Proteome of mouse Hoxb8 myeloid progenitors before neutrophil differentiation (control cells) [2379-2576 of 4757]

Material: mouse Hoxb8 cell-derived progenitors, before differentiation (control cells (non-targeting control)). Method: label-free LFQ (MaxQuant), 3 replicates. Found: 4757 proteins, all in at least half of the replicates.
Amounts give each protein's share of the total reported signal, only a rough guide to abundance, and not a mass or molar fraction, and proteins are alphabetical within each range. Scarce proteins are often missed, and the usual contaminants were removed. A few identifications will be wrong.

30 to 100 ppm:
{"symbol": "Abcd3", "accession": "P55096", "protein": "ATP-binding cassette sub-family D member 3"}
{"symbol": "Abhd11", "accession": "Q8K4F5", "protein": "sn-1-specific diacylglycerol lipase ABHD11"}
{"symbol": "Abr", "accession": "Q5SSL4", "protein": "Active breakpoint cluster region-related protein"}
{"symbol": "Acadvl", "accession": "P50544", "protein": "Very long-chain specific acyl-CoA dehydrogenase, mitochondrial"}
{"symbol": "Acot9/Acot10", "accession": "Q9R0X4", "protein": "Acyl-coenzyme A thioesterase 9, mitochondrial"}
{"symbol": "Adgrl4", "accession": "Q923X1", "protein": "Adhesion G protein-coupled receptor L4"}
{"symbol": "Aim2", "accession": "Q91VJ1", "protein": "Interferon-inducible protein AIM2"}
{"symbol": "Anapc5", "accession": "Q8BTZ4", "protein": "Anaphase-promoting complex subunit 5"}
{"symbol": "Apool", "accession": "Q78IK4", "protein": "MICOS complex subunit Mic27"}
{"symbol": "Arid2", "accession": "E9Q7E2", "protein": "AT-rich interactive domain-containing protein 2"}
{"symbol": "Arih1", "accession": "Q9Z1K5", "protein": "E3 ubiquitin-protein ligase ARIH1"}
{"symbol": "Asl", "accession": "Q91YI0", "protein": "Argininosuccinate lyase"}
{"symbol": "Asrgl1", "accession": "Q8C0M9", "protein": "Isoaspartyl peptidase/L-asparaginase"}
{"symbol": "Atad2", "accession": "Q8CDM1", "protein": "ATPase family AAA domain-containing protein 2"}
{"symbol": "Atg4b", "accession": "Q8BGE6", "protein": "Cysteine protease ATG4B"}
{"symbol": "Atl2", "accession": "Q6PA06", "protein": "Atlastin-2"}
{"symbol": "Atp2a3", "accession": "Q64518", "protein": "Sarcoplasmic/endoplasmic reticulum calcium ATPase 3"}
{"symbol": "Atp6v0a1", "accession": "Q9Z1G4", "protein": "V-type proton ATPase 116 kDa subunit a 1"}
{"symbol": "Bms1", "accession": "Q6PGF5", "protein": "BMS1 homolog, ribosome assembly protein (Yeast)"}
{"symbol": "Brcc3", "accession": "P46737", "protein": "Lys-63-specific deubiquitinase BRCC36"}
{"symbol": "Btaf1", "accession": "E9QAE3", "protein": "B-TFIID TATA-box binding protein associated factor 1"}
{"symbol": "Cbl", "accession": "P22682", "protein": "E3 ubiquitin-protein ligase CBL"}
{"symbol": "Cdc40", "accession": "Q9DC48", "protein": "Pre-mRNA-processing factor 17"}
{"symbol": "Cdca7", "accession": "Q9D0M2", "protein": "Cell division cycle-associated protein 7"}
{"symbol": "Cdk11b", "accession": "P24788", "protein": "Cyclin-dependent kinase 11B"}
{"symbol": "Cdkn2a", "accession": "P51480", "protein": "Cyclin-dependent kinase inhibitor 2A"}
{"symbol": "Chlsn", "accession": "Q9CXL3", "protein": "Cholesin"}
{"symbol": "Chmp2a", "accession": "Q9DB34", "protein": "Charged multivesicular body protein 2a"}
{"symbol": "Ciao2b", "accession": "Q9D187", "protein": "Cytosolic iron-sulfur assembly component 2B"}
{"symbol": "Cks1b", "accession": "P61025", "protein": "Cyclin-dependent kinases regulatory subunit 1"}
{"symbol": "Clic4", "accession": "Q9QYB1", "protein": "Chloride intracellular channel protein 4"}
{"symbol": "Cnot3", "accession": "Q8K0V4", "protein": "CCR4-NOT transcription complex subunit 3"}
{"symbol": "Coa7", "accession": "Q921H9", "protein": "Cytochrome c oxidase assembly factor 7"}
{"symbol": "Commd4", "accession": "Q9CQ02", "protein": "COMM domain-containing protein 4"}
{"symbol": "Copg2", "accession": "Q9QXK3", "protein": "Coatomer subunit gamma-2"}
{"symbol": "Csnk1a1", "accession": "Q8BK63", "protein": "Casein kinase I isoform alpha"}
{"symbol": "Cul5", "accession": "Q9D5V5", "protein": "Cullin-5"}
{"symbol": "Dcaf13", "accession": "Q6PAC3", "protein": "DDB1- and CUL4-associated factor 13"}
{"symbol": "Ddi2", "accession": "A2ADY9", "protein": "Protein DDI1 homolog 2"}
{"symbol": "Ddx51", "accession": "Q6P9R1", "protein": "ATP-dependent RNA helicase DDX51"}
{"symbol": "Dhrs7b", "accession": "Q99J47", "protein": "Dehydrogenase/reductase SDR family member 7B"}
{"symbol": "Dnajc24", "accession": "Q91ZF0", "protein": "DnaJ homolog subfamily C member 24"}
{"symbol": "Eef2k", "accession": "O08796", "protein": "Eukaryotic elongation factor 2 kinase"}
{"symbol": "Ehmt1", "accession": "Q5DW34", "protein": "Histone-lysine N-methyltransferase EHMT1"}
{"symbol": "Eif2b3", "accession": "B1AUN3", "protein": "Translation initiation factor eIF2B subunit gamma"}
{"symbol": "Eif2b4", "accession": "Q61749", "protein": "Translation initiation factor eIF2B subunit delta"}
{"symbol": "Emc3", "accession": "Q99KI3", "protein": "ER membrane protein complex subunit 3"}
{"symbol": "Evi2b", "accession": "Q8VD58", "protein": "Protein EVI2B"}
{"symbol": "Fam98a", "accession": "Q3TJZ6", "protein": "Protein FAM98A"}
{"symbol": "Fcgr2", "accession": "P08101", "protein": "Low affinity immunoglobulin gamma Fc region receptor II"}
{"symbol": "Foxp1", "accession": "P58462", "protein": "Forkhead box protein P1"}
{"symbol": "Galk2", "accession": "Q68FH4", "protein": "N-acetylgalactosamine kinase"}
{"symbol": "Gatd1", "accession": "Q8BFQ8", "protein": "Glutamine amidotransferase-like class 1 domain-containing protein 1"}
{"symbol": "Gga1", "accession": "Q8R0H9", "protein": "ADP-ribosylation factor-binding protein GGA1"}
{"symbol": "Gigyf2", "accession": "Q6Y7W8", "protein": "GRB10-interacting GYF protein 2"}
{"symbol": "Gins2", "accession": "Q9D600", "protein": "DNA replication complex GINS protein PSF2"}
{"symbol": "Gmds", "accession": "Q8K0C9", "protein": "GDP-mannose 4,6 dehydratase"}
{"symbol": "Golm1", "accession": "Q91XA2", "protein": "Golgi membrane protein 1"}
{"symbol": "Gtf2b", "accession": "P62915", "protein": "Transcription initiation factor IIB"}
{"symbol": "Gtf2e2", "accession": "Q9D902", "protein": "General transcription factor IIE subunit 2"}
{"symbol": "Hacd3", "accession": "Q8K2C9", "protein": "Very-long-chain (3R)-3-hydroxyacyl-CoA dehydratase 3"}
{"symbol": "Hccs", "accession": "P53702", "protein": "Holocytochrome c-type synthase"}
{"symbol": "Ipo11", "accession": "Q8K2V6", "protein": "Importin-11"}
{"symbol": "Ipo4", "accession": "Q8VI75", "protein": "Importin-4"}
{"symbol": "Irgm1", "accession": "Q60766", "protein": "Immunity-related GTPase family M protein 1"}
{"symbol": "Ist1", "accession": "Q9CX00", "protein": "IST1 homolog"}
{"symbol": "Kif2c", "accession": "Q922S8", "protein": "Kinesin-like protein KIF2C"}
{"symbol": "Kyat3", "accession": "Q71RI9", "protein": "Kynurenine--oxoglutarate transaminase 3"}
{"symbol": "Lias", "accession": "Q99M04", "protein": "Lipoyl synthase, mitochondrial"}
{"symbol": "Lima1", "accession": "Q9ERG0", "protein": "LIM domain and actin-binding protein 1"}
{"symbol": "Lsg1", "accession": "Q3UM18", "protein": "Large subunit GTPase 1 homolog"}
{"symbol": "Lxn", "accession": "P70202", "protein": "Latexin"}
{"symbol": "Map2k1", "accession": "P31938", "protein": "Dual specificity mitogen-activated protein kinase kinase 1"}
{"symbol": "Map2k4", "accession": "P47809", "protein": "Dual specificity mitogen-activated protein kinase kinase 4"}
{"symbol": "Map4k1", "accession": "P70218", "protein": "Mitogen-activated protein kinase kinase kinase kinase 1"}
{"symbol": "Max", "accession": "P28574", "protein": "Protein max"}
{"symbol": "Med14", "accession": "A2ABV5", "protein": "Mediator of RNA polymerase II transcription subunit 14"}
{"symbol": "Mepce", "accession": "Q8K3A9", "protein": "7SK snRNA methylphosphate capping enzyme"}
{"symbol": "Mien1", "accession": "Q9CQ86", "protein": "Migration and invasion enhancer 1"}
{"symbol": "Mov10", "accession": "P23249", "protein": "Putative helicase MOV-10"}
{"symbol": "Mphosph10", "accession": "Q810V0", "protein": "U3 small nucleolar ribonucleoprotein protein MPP10"}
{"symbol": "Mrpl15", "accession": "Q9CPR5", "protein": "Large ribosomal subunit protein uL15m"}
{"symbol": "Mrpl16", "accession": "Q99N93", "protein": "Large ribosomal subunit protein uL16m"}
{"symbol": "Mrpl21", "accession": "Q9D1N9", "protein": "Large ribosomal subunit protein bL21m"}
{"symbol": "Mrpl24", "accession": "Q9CQ06", "protein": "Large ribosomal subunit protein uL24m"}
{"symbol": "Mrpl3", "accession": "Q99N95", "protein": "Large ribosomal subunit protein uL3m"}
{"symbol": "Mrpl38", "accession": "Q8K2M0", "protein": "Large ribosomal subunit protein mL38"}
{"symbol": "Mrpl44", "accession": "Q9CY73", "protein": "Large ribosomal subunit protein mL44"}
{"symbol": "Mrpl45", "accession": "Q9D0Q7", "protein": "Large ribosomal subunit protein mL45"}
{"symbol": "Mrps24", "accession": "Q9CQV5", "protein": "Small ribosomal subunit protein uS3m"}
{"symbol": "Mrps25", "accession": "Q9D125", "protein": "Small ribosomal subunit protein mS25"}
{"symbol": "Mrps28", "accession": "Q9CY16", "protein": "Small ribosomal subunit protein bS1m"}
{"symbol": "Mtarc2", "accession": "Q922Q1", "protein": "Mitochondrial amidoxime reducing component 2"}
{"symbol": "Mtx1", "accession": "P47802", "protein": "Metaxin-1"}
{"symbol": "Mtx2", "accession": "O88441", "protein": "Metaxin-2"}
{"symbol": "Nae1", "accession": "Q8VBW6", "protein": "NEDD8-activating enzyme E1 regulatory subunit"}
{"symbol": "Ndc1", "accession": "Q8VCB1", "protein": "Nucleoporin NDC1"}
{"symbol": "Ndufa11", "accession": "Q9D8B4", "protein": "NADH dehydrogenase [ubiquinone] 1 alpha subcomplex subunit 11"}
{"symbol": "Ndufa3", "accession": "Q9CQ91", "protein": "NADH dehydrogenase [ubiquinone] 1 alpha subcomplex subunit 3"}
{"symbol": "Ndufa6", "accession": "Q9CQZ5", "protein": "NADH dehydrogenase [ubiquinone] 1 alpha subcomplex subunit 6"}
{"symbol": "Nedd8", "accession": "P29595", "protein": "Ubiquitin-like protein NEDD8"}
{"symbol": "Nelfb", "accession": "Q8C4Y3", "protein": "Negative elongation factor B"}
{"symbol": "Ngdn", "accession": "Q9DB96", "protein": "Neuroguidin"}
{"symbol": "Nipbl", "accession": "Q6KCD5", "protein": "Nipped-B-like protein"}
{"symbol": "Nit2", "accession": "Q9JHW2", "protein": "Omega-amidase NIT2"}
{"symbol": "Nob1", "accession": "Q8BW10", "protein": "RNA-binding protein NOB1"}
{"symbol": "Nol7", "accession": "Q9D7Z3", "protein": "U3 small nucleolar RNA-associated protein NOL7"}
{"symbol": "Nop9", "accession": "Q8BMC4", "protein": "Nucleolar protein 9"}
{"symbol": "Nubp2", "accession": "Q9R061", "protein": "Cytosolic Fe-S cluster assembly factor NUBP2"}
{"symbol": "Nudcd1", "accession": "Q6PIP5", "protein": "NudC domain-containing protein 1"}
{"symbol": "Nup153", "accession": "E9Q3G8", "protein": "Nuclear pore complex protein Nup153"}
{"symbol": "Otud6b", "accession": "Q8K2H2", "protein": "Deubiquitinase OTUD6B"}
{"symbol": "Oxa1l", "accession": "Q8BGA9", "protein": "Mitochondrial inner membrane protein OXA1L"}
{"symbol": "Pacsin2", "accession": "Q9WVE8", "protein": "Protein kinase C and casein kinase substrate in neurons protein 2"}
{"symbol": "Pak1", "accession": "O88643", "protein": "Serine/threonine-protein kinase PAK 1"}
{"symbol": "Paxbp1", "accession": "P58501", "protein": "PAX3- and PAX7-binding protein 1"}
{"symbol": "Pcca", "accession": "Q91ZA3", "protein": "Propionyl-CoA carboxylase alpha chain, mitochondrial"}
{"symbol": "Pclaf", "accession": "Q9CQX4", "protein": "PCNA-associated factor"}
{"symbol": "Pcm1", "accession": "Q9R0L6", "protein": "Pericentriolar material 1 protein"}
{"symbol": "Pcnp", "accession": "Q6P8I4", "protein": "PEST proteolytic signal-containing nuclear protein"}
{"symbol": "Pelp1", "accession": "Q9DBD5", "protein": "Proline-, glutamic acid- and leucine-rich protein 1"}
{"symbol": "Pepd", "accession": "Q11136", "protein": "Xaa-Pro dipeptidase"}
{"symbol": "Pmf1", "accession": "Q9CPV5", "protein": "Polyamine-modulated factor 1"}
{"symbol": "Pmvk", "accession": "Q9D1G2", "protein": "Phosphomevalonate kinase"}
{"symbol": "Pno1", "accession": "Q9CPS7", "protein": "RNA-binding protein PNO1"}
{"symbol": "Polr1d", "accession": "P97304", "protein": "DNA-directed RNA polymerases I and III subunit RPAC2"}
{"symbol": "Polr2d", "accession": "Q9D7M8", "protein": "DNA-directed RNA polymerase II subunit RPB4"}
{"symbol": "Polr2j", "accession": "O08740", "protein": "DNA-directed RNA polymerase II subunit RPB11"}
{"symbol": "Pon2", "accession": "Q62086", "protein": "Serum paraoxonase/arylesterase 2"}
{"symbol": "Ppip5k2", "accession": "Q6ZQB6", "protein": "Inositol hexakisphosphate and diphosphoinositol-pentakisphosphate kinase 2"}
{"symbol": "Ppp1r12a", "accession": "Q9DBR7", "protein": "Protein phosphatase 1 regulatory subunit 12A"}
{"symbol": "Ppp3ca", "accession": "P63328", "protein": "Protein phosphatase 3 catalytic subunit alpha"}
{"symbol": "Ppp4r2", "accession": "Q0VGB7", "protein": "Serine/threonine-protein phosphatase 4 regulatory subunit 2"}
{"symbol": "Pqbp1", "accession": "Q91VJ5", "protein": "Polyglutamine-binding protein 1"}
{"symbol": "Prkag1", "accession": "O54950", "protein": "5'-AMP-activated protein kinase subunit gamma-1"}
{"symbol": "Prpf38a", "accession": "Q4FK66", "protein": "Pre-mRNA-splicing factor 38A"}
{"symbol": "Prpf39", "accession": "Q8K2Z2", "protein": "Pre-mRNA-processing factor 39"}
{"symbol": "Psmb10", "accession": "O35955", "protein": "Proteasome subunit beta type-10"}
{"symbol": "Ptpmt1", "accession": "Q66GT5", "protein": "Phosphatidylglycerophosphatase and protein-tyrosine phosphatase 1"}
{"symbol": "Ptpn1", "accession": "P35821", "protein": "Tyrosine-protein phosphatase non-receptor type 1"}
{"symbol": "Ptpn11", "accession": "P35235", "protein": "Tyrosine-protein phosphatase non-receptor type 11"}
{"symbol": "Q91V76", "accession": "Q91V76", "protein": "Ester hydrolase C11orf54 homolog"}
{"symbol": "Rab32", "accession": "Q9CZE3", "protein": "Ras-related protein Rab-32"}
{"symbol": "Rab43", "accession": "Q8CG50", "protein": "Ras-related protein Rab-43"}
{"symbol": "Ralgps2", "accession": "Q9ERD6", "protein": "Ras-specific guanine nucleotide-releasing factor RalGPS2"}
{"symbol": "Rbbp5", "accession": "Q8BX09", "protein": "Retinoblastoma-binding protein 5"}
{"symbol": "Rbm15", "accession": "Q0VBL3", "protein": "RNA-binding protein 15"}
{"symbol": "Rbm28", "accession": "Q8CGC6", "protein": "RNA-binding protein 28"}
{"symbol": "Rbpj", "accession": "P31266", "protein": "Recombining binding protein suppressor of hairless"}
{"symbol": "Rcor1", "accession": "Q8CFE3", "protein": "REST corepressor 1"}
{"symbol": "Rexo2", "accession": "Q9D8S4", "protein": "Oligoribonuclease, mitochondrial"}
{"symbol": "Rheb", "accession": "Q921J2", "protein": "GTP-binding protein Rheb"}
{"symbol": "Ripk1", "accession": "Q60855", "protein": "Receptor-interacting serine/threonine-protein kinase 1"}
{"symbol": "Rnf114", "accession": "Q9ET26", "protein": "E3 ubiquitin-protein ligase RNF114"}
{"symbol": "Rnf130", "accession": "Q8VEM1", "protein": "E3 ubiquitin-protein ligase RNF130"}
{"symbol": "Rnf20", "accession": "Q5DTM8", "protein": "E3 ubiquitin-protein ligase BRE1A"}
{"symbol": "Rpia", "accession": "P47968", "protein": "Ribose-5-phosphate isomerase"}
{"symbol": "Rprd1a", "accession": "Q8VDS4", "protein": "Regulation of nuclear pre-mRNA domain-containing protein 1A"}
{"symbol": "Rps6kb1", "accession": "Q8BSK8", "protein": "Ribosomal protein S6 kinase beta-1"}
{"symbol": "S100a13", "accession": "P97352", "protein": "Protein S100-A13"}
{"symbol": "Safb2", "accession": "Q80YR5", "protein": "Scaffold attachment factor B2"}
{"symbol": "Slc25a12", "accession": "Q8BH59", "protein": "Electrogenic aspartate/glutamate antiporter SLC25A12, mitochondrial"}
{"symbol": "Slc28a2", "accession": "O88627", "protein": "Sodium/nucleoside cotransporter 2"}
{"symbol": "Slc35a4", "accession": "A0A087WQH8", "protein": ""}
{"symbol": "Smpd4", "accession": "Q6ZPR5", "protein": "Sphingomyelin phosphodiesterase 4"}
{"symbol": "Spg21", "accession": "Q9CQC8", "protein": "Maspardin"}
{"symbol": "Stau1", "accession": "Q9Z108", "protein": "Double-stranded RNA-binding protein Staufen homolog 1"}
{"symbol": "Stim1", "accession": "P70302", "protein": "Stromal interaction molecule 1"}
{"symbol": "Tbc1d17", "accession": "Q8BYH7", "protein": "TBC1 domain family member 17"}
{"symbol": "Tbcd", "accession": "Q8BYA0", "protein": "Tubulin-specific chaperone D"}
{"symbol": "Tgfb1", "accession": "P04202", "protein": "Transforming growth factor beta-1 proprotein"}
{"symbol": "Thada", "accession": "A8C756", "protein": "tRNA (32-2'-O)-methyltransferase regulator THADA"}
{"symbol": "Thoc2", "accession": "B1AZI6", "protein": "THO complex subunit 2"}
{"symbol": "Thoc3", "accession": "Q8VE80", "protein": "THO complex subunit 3"}
{"symbol": "Thyn1", "accession": "Q91YJ3", "protein": "Thymocyte nuclear protein 1"}
{"symbol": "Tma16", "accession": "Q9CR02", "protein": "Translation machinery-associated protein 16"}
{"symbol": "Tmem214", "accession": "Q8BM55", "protein": "Transmembrane protein 214"}
{"symbol": "Tpm1", "accession": "G5E8R2", "protein": "Tropomyosin 1, alpha"}
{"symbol": "Trappc8", "accession": "A0A286YCX6", "protein": "Trafficking protein particle complex 8"}
{"symbol": "Trip13", "accession": "Q3UA06", "protein": "Pachytene checkpoint protein 2 homolog"}
{"symbol": "Trir", "accession": "Q9D735", "protein": "Telomerase RNA component interacting RNase"}
{"symbol": "Trmt6", "accession": "Q8CE96", "protein": "tRNA (adenine(58)-N(1))-methyltransferase non-catalytic subunit TRM6"}
{"symbol": "Ubr4", "accession": "A2AN08", "protein": "E3 ubiquitin-protein ligase UBR4"}
{"symbol": "Ufd1", "accession": "P70362", "protein": "Ubiquitin recognition factor in ER-associated degradation protein 1"}
{"symbol": "Upf2", "accession": "A2AT37", "protein": "Regulator of nonsense transcripts 2"}
{"symbol": "Uqcc1", "accession": "Q9CWU6", "protein": "Ubiquinol-cytochrome c reductase complex assembly factor 1"}
{"symbol": "Usp10", "accession": "P52479", "protein": "Ubiquitin carboxyl-terminal hydrolase 10"}
{"symbol": "Usp19", "accession": "Q3UJD6", "protein": "Ubiquitin carboxyl-terminal hydrolase 19"}
{"symbol": "Utp4", "accession": "Q8R2N2", "protein": "U3 small nucleolar RNA-associated protein 4 homolog"}
{"symbol": "Vcpip1", "accession": "Q8CDG3", "protein": "Deubiquitinating protein VCPIP1"}
{"symbol": "Vps11", "accession": "Q91W86", "protein": "Vacuolar protein sorting-associated protein 11 homolog"}
{"symbol": "Wapl", "accession": "Q65Z40", "protein": "Wings apart-like protein homolog"}
{"symbol": "Wdr3", "accession": "Q8BHB4", "protein": "WD repeat-containing protein 3"}
{"symbol": "Wtap", "accession": "Q9ER69", "protein": "Pre-mRNA-splicing regulator WTAP"}
{"symbol": "Xpot", "accession": "Q9CRT8", "protein": "Exportin-T"}
{"symbol": "Zc3hav1", "accession": "Q3UPF5", "protein": "Zinc finger CCCH-type antiviral protein 1"}
{"symbol": "Zcchc8", "accession": "Q9CYA6", "protein": "Zinc finger CCHC domain-containing protein 8"}
{"symbol": "Znf638", "accession": "Q61464", "protein": "Zinc finger protein 638"}